**Rattus norvegicus Prtn3 (Proteinase 3) [A0A8I6ARE6]**

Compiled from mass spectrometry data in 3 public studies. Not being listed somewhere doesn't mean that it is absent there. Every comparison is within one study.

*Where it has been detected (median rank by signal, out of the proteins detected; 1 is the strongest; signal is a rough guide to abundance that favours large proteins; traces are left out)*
- spinal cord: no. 1500 of 7100 (1 study)
- cochlea: no. 910 of 2000 (1 study)

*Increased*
- lung tissue of rats | 3 h after oleic acid vs before treatment | 6.1x (n=3)
- lung tissue of rats | 6 h after oleic acid vs before treatment | 5.3x (n=3)